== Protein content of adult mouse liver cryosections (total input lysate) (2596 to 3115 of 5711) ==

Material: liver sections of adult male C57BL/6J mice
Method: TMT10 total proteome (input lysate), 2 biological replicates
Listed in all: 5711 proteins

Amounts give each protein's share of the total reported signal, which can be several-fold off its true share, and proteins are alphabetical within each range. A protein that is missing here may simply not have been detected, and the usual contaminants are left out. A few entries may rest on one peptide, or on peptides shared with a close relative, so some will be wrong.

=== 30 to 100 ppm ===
gene	protein
1700074P13Rik	Protein 1700074P13Rik
A0A075B5K8	Protein Igkv1-99
A0A140T8V5	Proliferating cell nuclear antigen
Abca8b	ABC-type organic anion transporter ABCA8B
Abcb9	ABC-type oligopeptide transporter ABCB9
Abhd12	Lysophosphatidylserine lipase ABHD12
Abhd6	Monoacylglycerol lipase ABHD6
Ablim1	Actin-binding LIM protein 1
Acot11	Acyl-CoA thioesterase 11
Adprs	ADP-ribosylhydrolase ARH3
Adsl	Adenylosuccinate lyase
Afg3l1	Mitochondrial inner membrane m-AAA protease component AFG3L1
Agap2	Arf-GAP with GTPase, ANK repeat and PH domain-containing protein 2
Agfg2	Arf-GAP domain and FG repeat-containing protein 2
Ago2	Protein argonaute-2
Ahsa2	Activator of 90 kDa heat shock protein ATPase homolog 2
Aifm3	Apoptosis-inducing factor 3
Ak4	Adenylate kinase 4, mitochondrial
Akt2	MCG22777, isoform CRA_a
Aldoart2	Fructose-bisphosphate aldolase
Alg12	Mannosyltransferase
Alk	ALK tyrosine kinase receptor
Amdhd2	N-acetylglucosamine-6-phosphate deacetylase
Ampd2	AMP deaminase 2
Ankzf1	Ankyrin repeat and zinc finger domain-containing protein 1
Apex1	DNA repair nuclease/redox regulator APEX1
Aplp2	Amyloid beta precursor like protein 2
App	Amyloid-beta precursor protein
Aprt	Adenine phosphoribosyltransferase
Arfgef3	Brefeldin A-inhibited guanine nucleotide-exchange protein 3
Arhgap21	Rho GTPase-activating protein 21
Arhgef2	Rho guanine nucleotide exchange factor 2
Arih2	Ariadne homolog 2 (Drosophila), isoform CRA_a
Arl8a	ADP-ribosylation factor-like protein 8A
Arl8b	ADP-ribosylation factor-like protein 8B
Armc6	Armadillo repeat-containing protein 6
Arvcf	Splicing regulator ARVCF
Ash2l	Set1/Ash2 histone methyltransferase complex subunit ASH2
Asns	Asparagine synthetase [glutamine-hydrolyzing]
Ate1	Arginyl-tRNA--protein transferase 1
Atg3	Ubiquitin-like-conjugating enzyme ATG3
Atox1	Copper transport protein ATOX1
Atp2a3	Calcium-transporting ATPase
Atp2c1	Calcium-transporting ATPase
Atp5mg	ATP synthase F(0) complex subunit g, mitochondrial
Bag3	BAG family molecular chaperone regulator 3
Bag6	Large proline-rich protein BAG6
Bcat1	Branched-chain-amino-acid aminotransferase
Bccip	BRCA2 and CDKN1A-interacting protein
Bcs1l	Mitochondrial chaperone BCS1
Bin2	Bridging integrator 2
Bpgm	Bisphosphoglycerate mutase
Bpnt2	Golgi-resident adenosine 3',5'-bisphosphate 3'-phosphatase
Braf	Serine/threonine-protein kinase B-raf
Brd3	Bromodomain-containing protein 3
Brms1l	Breast cancer metastasis-suppressor 1-like protein
Bsnd	Barttin
Ca14	Carbonic anhydrase 14
Ca4	Carbonic anhydrase 4
Cab39l	Calcium-binding protein 39-like
Cacna1a	Voltage-dependent P/Q-type calcium channel subunit alpha-1A
Cacna1h	Voltage-dependent T-type calcium channel subunit alpha-1H
Ccdc88a	Girdin
Cd151	CD151 antigen
Cd300lg	CMRF35-like molecule 9
Cd47	Leukocyte surface antigen CD47
Cdc42ep4	Cdc42 effector protein 4
Cdk16	Cyclin-dependent kinase 16
Ceacam1	Cell adhesion molecule CEACAM1
Cecr6	Cat eye syndrome chromosome region, candidate 6 homolog (Human)
Cemip2	Cell surface hyaluronidase
Cep170b	Centrosomal protein of 170 kDa protein B
Chd2	Chromodomain-helicase-DNA-binding protein 2
Chid1	Chitinase domain-containing protein 1
Clcn3	H(+)/Cl(-) exchange transporter 3
Clcn5	H(+)/Cl(-) exchange transporter 5
Clpp	ATP-dependent Clp protease proteolytic subunit, mitochondrial
Cmtr1	Cap-specific mRNA (nucleoside-2'-O-)-methyltransferase 1
Cnot3	CCR4-NOT transcription complex subunit 3
Cops3	COP9 signalosome complex subunit 3
Coq7	5-demethoxyubiquinone hydroxylase, mitochondrial
Cpe	Carboxypeptidase E
Cpm	Carboxypeptidase M
Cpn2	Carboxypeptidase N subunit 2
Cpsf3	Cleavage and polyadenylation specificity factor subunit 3
Csnk1a1	Casein kinase I isoform alpha
Csnk1e	Casein kinase I isoform epsilon
Csnk2a2	Casein kinase II subunit alpha'
Cspg4	Chondroitin sulfate proteoglycan 4
Ctps2	CTP synthase 2
Ctsa	Carboxypeptidase
Ctsc	Dipeptidyl peptidase 1
Cyld	Ubiquitin carboxyl-terminal hydrolase CYLD
Cyp2a4	Cytochrome P450 2A4
Cyp2c54	Cytochrome P450 2C54
D430041D05Rik	Protein D430041D05Rik
Dag1	Dystroglycan
Dcaf7	DDB1- and CUL4-associated factor 7
Dcakd	Dephospho-CoA kinase domain-containing protein
Dhrs3	Dehydrogenase/reductase (SDR family) member 3, isoform CRA_a
Dhrs7l	Dehydrogenase/reductase 7 like 1
Dhx36	ATP-dependent DNA/RNA helicase DHX36
Dhx8	ATP-dependent RNA helicase DHX8
Diaph2	Protein diaphanous homolog 2
Dmac2l	ATP synthase subunit s, mitochondrial
Dmxl1	DmX-like protein 1
Dnaja3	DnaJ homolog subfamily A member 3, mitochondrial
Dnajb4	DnaJ homolog subfamily B member 4
Dnajb6	DnaJ homolog subfamily B member 6
Dnajc1	DnaJ homolog subfamily C member 1
Dnajc10	DnaJ homolog subfamily C member 10
Dnm2	Dynamin-2
Dock4	Dedicator of cytokinesis protein 4
Dpp8	Dipeptidyl peptidase 8
Dtymk	Thymidylate kinase
Dync1i2	Cytoplasmic dynein 1 intermediate chain 2
Dynll2	Dynein light chain 2, cytoplasmic
Ecel1	Endothelin-converting enzyme-like 1
Efr3a	Protein EFR3 homolog A
Eif5a	Eukaryotic translation initiation factor 5A
Elovl2	Elongation of very long chain fatty acids protein
Emc4	ER membrane protein complex subunit 4
Emc6	ER membrane protein complex subunit 6
Emd	Emerin
Eml3	Echinoderm microtubule-associated protein-like 3
Engase	Cytosolic endo-beta-N-acetylglucosaminidase
Entpd1	Ectonucleoside triphosphate diphosphohydrolase 1
Epm2aip1	EPM2A-interacting protein 1
Eps8l2	Epidermal growth factor receptor kinase substrate 8-like protein 2
Erg28	Ergosterol biosynthetic protein 28 homolog
Erlin1	Erlin-1
Ero1a	ERO1-like protein alpha
Eva1a	Protein eva-1 homolog A
Evc	Ellis-van Creveld syndrome protein homolog
Exoc6b	Exocyst complex component 6B
F11r	Junctional adhesion molecule A
Fads6	Fatty acid desaturase 6
Faf2	FAS-associated factor 2
Faim	Fas apoptotic inhibitory molecule 1
Fam114a2	Protein FAM114A2
Fam131b	Protein FAM131B
Fam136a	Protein FAM136A
Fam162a	Protein FAM162A
Fars2	Phenylalanine--tRNA ligase, mitochondrial
Fbxl16	F-box/LRR-repeat protein 16
Fcgr2b	Low affinity immunoglobulin gamma Fc region receptor II
Fcsk	L-fucose kinase
Ferry3	FERRY endosomal RAB5 effector complex subunit 3
Fhod1	FH1/FH2 domain-containing protein 1
Fkbp2	Peptidyl-prolyl cis-trans isomerase FKBP2
Fmo2	Dimethylaniline monooxygenase [N-oxide-forming] 2
Fn3k	Fructosamine-3-kinase
Fndc3a	Fibronectin type-III domain-containing protein 3A
Fryl	Protein Fryl
Fsip2	Fibrous sheath-interacting protein 2
G0s2	G0/G1 switch protein 2
G3bp1	Ras GTPase-activating protein-binding protein 1
Gabpa	GA-binding protein alpha chain
Gdap1l1	Ganglioside-induced differentiation-associated protein 1-like 1
Get4	Golgi to ER traffic protein 4 homolog
Ghitm	Growth hormone-inducible transmembrane protein
Ginm1	Glycoprotein integral membrane protein 1
Glb1	Beta-galactosidase
Glrx5	Glutaredoxin-related protein 5, mitochondrial
Gm38303	Protein Gm38303
Gmds	GDP-mannose 4,6 dehydratase
Gmppb	Mannose-1-phosphate guanylyltransferase catalytic subunit beta
Gnai2	Guanine nucleotide-binding protein G(i) subunit alpha-2
Gnai3	Guanine nucleotide-binding protein G(i) subunit alpha-3
Gnl3	Guanine nucleotide-binding protein-like 3
Gnpda1	Glucosamine-6-phosphate deaminase 1
Golga4	Golgin subfamily A member 4
Gpatch8	G patch domain-containing protein 8
Gprin3	G protein-regulated inducer of neurite outgrowth 3
Gsta4	Glutathione S-transferase A4
Gstm6	Glutathione S-transferase Mu 6
Gtpbp1	GTP-binding protein 1
Gucy1a2	Protein Gucy1a2
Guf1	Translation factor Guf1, mitochondrial
Gyg1	Glycogenin-1
H2-Q10	H-2 class I histocompatibility antigen, Q10 alpha chain
Habp2	Hyaluronan-binding protein 2
Hccs	Holocytochrome c-type synthase
Hdac11	Histone deacetylase 11
Hdgfl3	Hepatoma-derived growth factor-related protein 3
Hdhd2	Haloacid dehalogenase-like hydrolase domain-containing protein 2
Hdhd3	Haloacid dehalogenase-like hydrolase domain-containing protein 3
Heatr1	HEAT repeat containing 1
Heatr5b	HEAT repeat-containing protein 5B
Heph	Hephaestin
Hexa	Beta-hexosaminidase subunit alpha
Hexb	Beta-hexosaminidase subunit beta
Hgs	Hepatocyte growth factor-regulated tyrosine kinase substrate
Hist2h3b	Histone H3
Hmgn2	Non-histone chromosomal protein HMG-17
Hnrnpdl	Heterogeneous nuclear ribonucleoprotein D-like
Hnrnph1	Heterogeneous nuclear ribonucleoprotein H
Hras	GTPase HRas
Hrc	Histidine rich calcium binding protein, isoform CRA_a
Hspa12b	Heat shock 70 kDa protein 12B
Hspa14	Heat shock 70 kDa protein 14
Hspa2	Heat shock-related 70 kDa protein 2
Hspb1	Heat shock protein beta-1
Iba57	Iron-sulfur cluster assembly factor IBA57, mitochondrial
Icam1	Intercellular adhesion molecule 1
Ighg1	Ig gamma-1 chain C region secreted form
Ighg2b	Protein Ighg2b
Ighg3	Protein Ighg3
Igtp	Immunity-related GTPase family M protein 3
Ikbkb	Inhibitor of nuclear factor kappa-B kinase subunit beta
Ilkap	Integrin-linked kinase-associated serine/threonine phosphatase 2C
Ilvbl	2-hydroxyacyl-CoA lyase 2
Inpp4a	Type I inositol 3,4-bisphosphate 4-phosphatase
Ints1	Integrator complex subunit 1
Isca2	Iron-sulfur cluster assembly 2 homolog, mitochondrial
Itih3	Inter-alpha-trypsin inhibitor heavy chain H3
Iws1	Protein IWS1 homolog
J3QNT2	Protein Gm5435
Kank1	KN motif and ankyrin repeat domains 1
Kbtbd11	Kelch repeat and BTB domain-containing protein 11
Kidins220	Protein Kidins220
Kif1c	Kinesin-like protein KIF1C
Kif3a	Kinesin-like protein
Kif3b	Kinesin-like protein
Kiss1	Metastasis-suppressor KiSS-1
Klc1	Kinesin light chain 1
Kpna4	Importin subunit alpha-3
Krt7	Keratin, type II cytoskeletal 7
Lancl2	LanC-like protein 2
Lars2	Probable leucine--tRNA ligase, mitochondrial
Lcmt1	Protein Lcmt1
Ldlr	Low-density lipoprotein receptor
Lgals1	Galectin-1
Lgals3bp	Galectin-3-binding protein
Lgals8	Galectin
Lgi2	LGI2B brain-derived splice form
Lims1	LIM and senescent cell antigen-like domains 1, isoform CRA_a
Lmtk2	Serine/threonine-protein kinase LMTK2
Lpp	Lipoma-preferred partner homolog
Lrrc8a	Volume-regulated anion channel subunit LRRC8A
Lsm14a	Protein LSM14 homolog A
Lsm2	U6 snRNA-associated Sm-like protein LSm2
Lypla1	Acyl-protein thioesterase 1
Lypla2	Acyl-protein thioesterase 2
Macrod1	ADP-ribose glycohydrolase MACROD1
Magi1	Membrane-associated guanylate kinase, WW and PDZ domain-containing protein 1
Man1a1	Mannosyl-oligosaccharide 1,2-alpha-mannosidase IA
Man2c1	Alpha-mannosidase
Map1s	Microtubule-associated protein 1S
Map3k15	Mitogen-activated protein kinase kinase kinase 15
Map3k5	Mitogen-activated protein kinase kinase kinase 5
Map4k5	Mitogen-activated protein kinase kinase kinase kinase
Mapk3	Mitogen-activated protein kinase
Mapre1	Microtubule-associated protein RP/EB family member 1
Mark2	Serine/threonine-protein kinase MARK2
Mbnl1	Muscleblind-like protein 1
Mcam	Cell surface glycoprotein MUC18
Mcu	Calcium uniporter protein, mitochondrial
Me3	NADP-dependent malic enzyme, mitochondrial
Med4	Mediator of RNA polymerase II transcription subunit 4
Mien1	Migration and invasion enhancer 1
Mindy1	Ubiquitin carboxyl-terminal hydrolase MINDY-1
Mocs3	Adenylyltransferase and sulfurtransferase MOCS3
Mpc2	Mitochondrial pyruvate carrier 2
Mpi	Mannose-6-phosphate isomerase
Mrpl39	Large ribosomal subunit protein mL39
Mrps9	Small ribosomal subunit protein uS9m
Msh2	DNA mismatch repair protein Msh2
Msh6	DNA mismatch repair protein Msh6
Msr1	Macrophage scavenger receptor types I and II
Mta2	Metastasis-associated protein MTA2
Mtatp8	ATP synthase F(0) complex subunit 8
Mtch1	Mitochondrial carrier homolog 1
Mtmr1	Myotubularin-related protein 1
Mtx1	Metaxin-1
Myo5b	Myosin Vb, isoform CRA_a
Myof	Myoferlin
Myorg	Myogenesis-regulating glycosidase
Naalad2	N-acetylated alpha-linked acidic dipeptidase 2, isoform CRA_a
Napa	Alpha-soluble NSF attachment protein
Nat10	RNA cytidine acetyltransferase
Ncbp1	Nuclear cap-binding protein subunit 1
Ncbp2	Nuclear cap-binding protein subunit 2
Ncbp3	Nuclear cap-binding protein subunit 3
Ndufa13	NADH dehydrogenase [ubiquinone] 1 alpha subcomplex subunit 13
Ndufa5	NADH dehydrogenase [ubiquinone] 1 alpha subcomplex subunit 5
Ndufb10	NADH dehydrogenase [ubiquinone] 1 beta subcomplex subunit 10
Ndufb3	NADH dehydrogenase [ubiquinone] 1 beta subcomplex subunit 3
Necap1	Adaptin ear-binding coat-associated protein 1
Neo1	Neogenin
Nifk	MKI67 FHA domain-interacting nucleolar phosphoprotein
Nit1	Nitrilase homolog 1
Nmral1	NmrA-like family domain-containing protein 1
Noc2l	Nucleolar complex protein 2 homolog
Nqo1	NAD(P)H dehydrogenase [quinone] 1
Nrxn2	Protein Nrxn2
Nt5dc3	5'-nucleotidase domain-containing protein 3
Ntrk2	BDNF/NT-3 growth factors receptor
Nubpl	Iron-sulfur cluster transfer protein NUBPL
Nup153	Nuclear pore complex protein Nup153
Nup54	Nuclear pore complex protein Nup54
Nup98	Nuclear pore complex protein Nup98-Nup96
Osbpl9	Oxysterol-binding protein-related protein 9
Otub1	Ubiquitin thioesterase OTUB1
Paip1	Polyadenylate-binding protein-interacting protein 1
Pald1	Paladin
Pank4	4'-phosphopantetheine phosphatase
Parvb	Beta-parvin
Pcmt1	Protein-L-isoaspartate O-methyltransferase
Pctp	Phosphatidylcholine transfer protein
Pcyox1l	Prenylcysteine oxidase 1-like
Pdcd10	Programmed cell death protein 10
Pde3a	Phosphodiesterase
Pdp2	[Pyruvate dehydrogenase [acetyl-transferring]]-phosphatase 2, mitochondrial
Pgs1	CDP-diacylglycerol--glycerol-3-phosphate 3-phosphatidyltransferase, mitochondrial
Phkg2	Phosphorylase b kinase gamma catalytic chain, liver/testis isoform
Phlda1	Pleckstrin homology-like domain family A member 1
Phospho2	Pyridoxal phosphate phosphatase PHOSPHO2
Pigt	GPI-anchor transamidase component PIGT
Pitpnm2	Membrane-associated phosphatidylinositol transfer protein 2
Plcb4	Phosphoinositide phospholipase C
Pld3	5'-3' exonuclease PLD3
Pln	Phospholamban
Pltp	Phospholipid transfer protein
Pnkp	Bifunctional polynucleotide phosphatase/kinase
Pnpla6	Neuropathy target esterase
Ppip5k2	Inositol hexakisphosphate and diphosphoinositol-pentakisphosphate kinase 2
Ppm1h	Protein phosphatase 1H
Ppm1k	Protein phosphatase 1K (PP2C domain containing)
Ppme1	Protein phosphatase methylesterase 1
Ppp1r21	Protein phosphatase 1 regulatory subunit 21
Ppp2r5c	Serine/threonine-protein phosphatase 2A 56 kDa regulatory subunit gamma isoform
Ppt1	Palmitoyl-protein thioesterase 1
Prkaa2	5'-AMP-activated protein kinase catalytic subunit alpha-2
Prkag2	5'-AMP-activated protein kinase subunit gamma-2
Prkcd	Protein kinase C delta type
Prox1	Prospero homeobox protein 1
Prpf38b	Pre-mRNA-splicing factor 38B
Psen2	Presenilin
Psmb10	Proteasome subunit beta type-10
Psmg1	Proteasome assembly chaperone 1
Ptges2	Prostaglandin E synthase 2
Ptgs1	Prostaglandin G/H synthase 1
Ptk7	Inactive tyrosine-protein kinase 7
Ptpra	Receptor-type tyrosine-protein phosphatase
Ptprk	Receptor-type tyrosine-protein phosphatase kappa
Pttg1ip	Pituitary tumor-transforming gene 1 protein-interacting protein
Q8VE95	UPF0598 protein C8orf82 homolog
Rab11fip5	Rab11 family-interacting protein 5
Rab12	Ras-related protein Rab-12
Rab9	MCG116026, isoform CRA_a
Rabgap1	Rab GTPase-activating protein 1
Rabggtb	Geranylgeranyl transferase type-2 subunit beta
Rabl6	Rab-like protein 6
Rai14	Ankycorbin
Ralgapa1	Ral GTPase-activating protein subunit alpha-1
Ranbp9	Ran-binding protein 9
Rap1gap	Rap1 GTPase-activating protein 1
Raph1	Protein Raph1
Rars2	Probable arginine--tRNA ligase, mitochondrial
Rb1cc1	RB1-inducible coiled-coil protein 1
Rbbp5	Retinoblastoma-binding protein 5
Rbm17	Splicing factor 45
Rbm5	RNA-binding protein 5
Rcbtb2	RCC1 and BTB domain-containing protein 2
Rcc2	Protein RCC2
Reep3	Receptor expression-enhancing protein 3
Reps1	RalBP1-associated Eps domain-containing protein 1
Rexo2	Oligoribonuclease, mitochondrial
Rhoa	Ras family member A
Rhot1	Mitochondrial Rho GTPase 1
Ric8a	Chaperone Ric-8A
Ripor1	Rho family-interacting cell polarization regulator 1
Rmnd1	Required for meiotic nuclear division protein 1 homolog
Rnf14	E3 ubiquitin-protein ligase RNF14
Rnmt	mRNA cap guanine-N(7) methyltransferase
Rpap3	RNA polymerase II-associated protein 3
Rpl22l1	Ribosomal protein eL22-like 1
Rpl23	Large ribosomal subunit protein uL14
Rps6ka1	Ribosomal protein S6 kinase
Rrm1	Ribonucleoside-diphosphate reductase large subunit
Rsf1	Protein Rsf1
Rtf1	RNA polymerase-associated protein RTF1 homolog
Rybp	RING1 and YY1-binding protein
Sar1a	Small COPII coat GTPase SAR1A
Sbf2	Myotubularin-related protein 13
Sbno1	Protein strawberry notch homolog 1
Sco1	Protein SCO1 homolog, mitochondrial
Sco2	Protein SCO2 homolog, mitochondrial
Sdc1	Syndecan-1
Sdc2	Syndecan-2
Sdf2l1	Stromal cell-derived factor 2-like protein 1
Sec24b	Protein Sec24b
Sec61a2	Protein transport protein Sec61 subunit alpha isoform 2
Sel1l3	Protein sel-1 homolog 3
Selenoo	Protein adenylyltransferase SelO, mitochondrial
Selenop	Selenoprotein P
Sema4a	Semaphorin-4A
Sept11	Septin-11
Serpina1d	Alpha-1-antitrypsin 1-4
Serpina3n	Serine (Or cysteine) peptidase inhibitor, clade A, member 3N, isoform CRA_a
Serpinh1	Serpin H1
Sh3gl1	Endophilin-A2
Sin3a	Paired amphipathic helix protein Sin3a
Slc11a2	Natural resistance-associated macrophage protein 2
Slc16a7	Monocarboxylate transporter 2
Slc20a2	Sodium-dependent phosphate transporter 2
Slc22a23	Solute carrier family 22 member 23
Slc25a19	Mitochondrial thiamine pyrophosphate carrier
Slc25a35	Solute carrier family 25 member 35
Slc25a45	Solute carrier family 25 member 45
Slc31a1	High affinity copper uptake protein 1
Slc33a1	Acetyl-coenzyme A transporter 1
Slc35b1	Solute carrier family 35 member B1
Slc35e2a	Solute carrier family 35 member E2A
Slc6a17	Transporter
Slc6a19	Transporter
Slco1a5	Solute carrier organic anion transporter family member 1A5
Smap	Small acidic protein
Smarca4	Transcription activator BRG1
Smarce1	SWI/SNF-related matrix-associated actin-dependent regulator of chromatin subfamily E member 1
Smpd2	Sphingomyelin phosphodiesterase 2
Smpdl3a	Cyclic GMP-AMP phosphodiesterase SMPDL3A
Snrnp40	U5 small nuclear ribonucleoprotein 40 kDa protein
Sntb2	Beta-2-syntrophin
Snw1	SNW domain-containing protein 1
Specc1l	Cytospin-A
Sqle	Squalene monooxygenase
Srbd1	S1 RNA-binding domain-containing protein 1
Srgap2	SLIT-ROBO Rho GTPase-activating protein 2
Srsf10	Serine/arginine-rich-splicing factor 10
St13	Hsc70-interacting protein
Stag2	Cohesin subunit SA-2
Stk16	Serine/threonine-protein kinase 16
Stk24	Mammalian sterile twenty 3 kinase
Stra6l	Stimulated by retinoic acid gene 6 protein-like
Strip1	Striatin-interacting protein 1
Strn	Striatin
Stx12	Syntaxin-12
Stx18	Syntaxin-18
Stx5a	Syntaxin-5
Stx7	Syntaxin-7
Stxbp5l	Syntaxin-binding protein 5-like
Sult5a1	Sulfotransferase
Sun2	SUN domain-containing protein 2
Syap1	Synapse-associated protein 1
Sypl1	Synaptophysin-like protein 1
Syt12	Synaptotagmin XII
Syvn1	E3 ubiquitin-protein ligase synoviolin
Tacc2	Transforming acidic coiled-coil-containing protein 2
Taco1	Translational activator of cytochrome c oxidase 1
Tango2	Transport and Golgi organization 2 homolog
Tbk1	Serine/threonine-protein kinase TBK1
Tex264	Testis-expressed protein 264 homolog
Tfg	Protein Tfg
Tfip11	Tuftelin-interacting protein 11
Thap4	THAP domain containing 4, isoform CRA_b
Thoc3	THO complex subunit 3
Timm50	Mitochondrial import inner membrane translocase subunit TIM50
Tinagl1	Tubulointerstitial nephritis antigen-like
Tlcd2	TLC domain-containing protein 2
Tmbim6	Bax inhibitor 1
Tmem254	Transmembrane protein 254
Tmem33	Transmembrane protein 33
Tmem43	Transmembrane protein 43
Tmem56	Transmembrane protein 56
Tmx2	Thioredoxin-related transmembrane protein 2
Tns3	Tensin-3
Tnxb	Protein Tnxb
Tollip	Toll interacting protein, isoform CRA_b
Tor1aip2	Torsin-1A-interacting protein 2
Tpcn1	Two pore calcium channel protein 1
Trim56	E3 ubiquitin-protein ligase TRIM56
Triobp	TRIO and F-actin-binding protein
Trip12	E3 ubiquitin-protein ligase TRIP12
Trip4	Activating signal cointegrator 1
Trrap	Transformation/transcription domain-associated protein
Tsc1	Hamartin
Tsc2	Tuberin
Tspan4	Tetraspanin
Ttc36	Tetratricopeptide repeat protein 36
Ttc7b	Tetratricopeptide repeat protein 7B
Tubb5	Tubulin beta-5 chain
Tysnd1	Peroxisomal leader peptide-processing protease
U2af1	MCG14259, isoform CRA_a
Ube2d3	Ubiquitin-conjugating enzyme E2 D3
Ube2z	Ubiquitin-conjugating enzyme E2 Z
Ublcp1	Ubiquitin-like domain-containing CTD phosphatase 1
Ubr2	E3 ubiquitin-protein ligase UBR2
Ubxn7	UBX domain-containing protein 7
Ugt1a7	UDP-glucuronosyltransferase 1A7
Unc13a	Protein unc-13 homolog A
Upf3b	Protein Upf3b
Ush1c	Harmonin
Usp16	Ubiquitin carboxyl-terminal hydrolase 16
Usp25	Ubiquitin carboxyl-terminal hydrolase 25
Vcam1	Vascular cell adhesion protein 1
Vill	Villin-like protein
Vps16	Vacuolar protein sorting 16 (Yeast)
Vps39	Vam6/Vps39-like protein
Vps51	Vacuolar protein sorting-associated protein 51 homolog
Vwf	von Willebrand factor
Washc3	WASH complex subunit 3
Wdr20	MCG14935, isoform CRA_a
Wdr43	WD repeat-containing protein 43
Wdr5	WD repeat-containing protein 5
Wdr82	MCG19514, isoform CRA_a
Wdr91	WD repeat-containing protein 91
Wdtc1	WD and tetratricopeptide repeats protein 1
Wfs1	Wolframin
Wrnip1	ATPase WRNIP1
Xpot	Exportin-T
Xrcc5	X-ray repair cross-complementing protein 5
Yipf3	Protein YIPF3
Yipf5	Protein YIPF5
Ythdf3	YTH domain-containing family protein 3
Zbtb20	Zinc finger and BTB domain-containing protein 20
Zbtb8os	Protein archease
Zfp160	Protein Zfp160
Zpr1	Zinc finger protein ZPR1